== NP_001161113.1 copper transport protein ATOX1 in Sus scrofa ==

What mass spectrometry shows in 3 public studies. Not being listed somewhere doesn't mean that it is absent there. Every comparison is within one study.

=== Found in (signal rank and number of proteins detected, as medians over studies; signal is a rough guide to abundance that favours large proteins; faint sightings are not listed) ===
skeletal muscle; no. 680 of 2100 (1 study)
triceps brachii muscle; no. 620 of 950 (1 study)
muscle satellite cells; no. 1000 of 2700 (1 study)
skeletal muscle (thigh); no. 850 of 1700 (1 study)

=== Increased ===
DMD exon 52 deletion vs wild type, younger than 1 week — skeletal muscle of domestic pigs — 1.6× (n=4)